**Caenorhabditis elegans pas-6 (Proteasome subunit alpha type-1)**

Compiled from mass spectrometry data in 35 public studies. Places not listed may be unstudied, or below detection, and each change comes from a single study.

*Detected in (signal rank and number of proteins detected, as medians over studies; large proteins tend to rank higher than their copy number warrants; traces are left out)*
- embryo: no. 170 of 1900 (1 study)
- dauer larva: no. 240 of 3100 (1 study)
- gravid adult: no. 300 of 3400 (1 study)
- gonad: no. 280 of 2500 (1 study)
- whole body: no. 400 of 4900 (10 studies, middle half 280 to 580)
- whole organism: no. 390 of 4100 (6 studies, 260 to 1900)
- larva: no. 360 of 3300 (1 study)
- whole animal: no. 450 of 4700 (4 studies, 270 to 620)
- whole worm: no. 300 of 1400 (1 study)
- L4 larva: no. 530 of 3800 (2 studies, 500 to 560)
- adult worm: no. 440 of 2100 (1 study)
- germline: no. 270 of 720 (1 study)
- young adult: no. 570 of 3000 (4 studies, 520 to 680)
- intestine: no. 550 of 2100 (1 study)

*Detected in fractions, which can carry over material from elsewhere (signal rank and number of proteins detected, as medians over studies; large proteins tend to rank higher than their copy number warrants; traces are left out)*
- whole-animal lysate, insoluble fraction: no. 230 of 2700 (1 study)
- whole animal, insoluble fraction: no. 320 of 3900 (1 study)
- whole-animal lysate, soluble fraction: no. 410 of 4000 (1 study)
- whole animal, polysomes: no. 590 of 2900 (1 study)
- L4 larva, mitochondria: no. 1300 of 5900 (1 study)

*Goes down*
- added Sip1 vs no added chaperone, in soluble fraction of lysate from non-synchronized hsp-17 deletion Caenorhabditis elegans heated at 37 °C: 1.5x (n=4)

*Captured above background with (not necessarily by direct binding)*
- PID-1 immunoprecipitation from wild type vs from pid-1 mutant, in anti-PID-1 immunoprecipitations from nongravid adult Caenorhabditis elegans extracts: 2.6x (n=4)
- UFD-3 TurboID pull-down vs no TurboID control, in streptavidin pull-downs from Caenorhabditis elegans worms: 7.8x (n=3)

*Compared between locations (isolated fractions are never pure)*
- gonad vs intestine, single-worm tissue, in Caenorhabditis elegans: 1.7x higher (n=6)
- gonad vs intestine, tissue pooled from five worms, in Caenorhabditis elegans: 1.5x higher (n=4)
- gonad vs intestine, in Caenorhabditis elegans: 1.9x higher (n=3)